# snrpa1, Small nuclear ribonucleoprotein polypeptide A' in Danio rerio

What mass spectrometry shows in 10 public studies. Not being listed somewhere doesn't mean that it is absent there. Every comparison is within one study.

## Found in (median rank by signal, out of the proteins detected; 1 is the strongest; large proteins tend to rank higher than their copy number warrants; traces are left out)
- endothelial cells [no. 450 of 2000 (1 study)]
- larva [no. 460 of 1300 (1 study)]
- larval trunk [no. 1100 of 5700 (1 study)]
- PAC2 cells [no. 1200 of 6400 (1 study)]
- atrium [no. 1600 of 5300 (1 study)]
- eye [no. 1200 of 2700 (1 study)]
- embryo [no. 1300 of 2700 (2 studies, 550 to 2100)]
- liver [no. 1900 of 5200 (1 study)]
- ventricle [no. 1900 of 5000 (1 study)]
- sperm [no. 3100 of 4700 (1 study)]